**I79_013539 (Mitochondrial import inner membrane translocase subunit TIM44) in Cricetulus griseus**

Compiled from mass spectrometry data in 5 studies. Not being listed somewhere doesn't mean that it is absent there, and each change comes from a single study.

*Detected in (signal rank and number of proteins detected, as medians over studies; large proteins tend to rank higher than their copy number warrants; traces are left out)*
- CHO-K1GS cells — rank 610 of 4700 (1 study)
- CHO-K1 cells — rank 1500 of 4400 (3 studies, 780 to 1700)
- V79 cells — rank 1500 of 2200 (1 study)

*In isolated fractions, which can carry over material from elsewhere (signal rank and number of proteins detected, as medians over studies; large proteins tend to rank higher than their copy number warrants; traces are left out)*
- CHO cells, subcellular fractions pooled — rank 880 of 4600 (1 study)